Zymomonas mobilis ZMO0143 – ABC transporter related protein

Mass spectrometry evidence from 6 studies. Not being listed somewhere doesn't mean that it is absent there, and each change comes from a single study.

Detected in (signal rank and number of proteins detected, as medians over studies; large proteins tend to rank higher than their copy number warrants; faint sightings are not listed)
cultured cells: rank 780 of 1500 (6 studies, 600 to 950)

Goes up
extracellular fraction (culture supernatant) of Zymomonas mobilis ZM4 expressing Caulobacter crescentus glycosyl hydrolase GH3 | cellobiose-adapted growth vs glucose growth | 2.6-fold (n=3)

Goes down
Zymomonas mobilis ZM4 cultures grown anaerobically | 0.15 M isobutanol vs untreated minimal medium | 1.5-fold (n=4)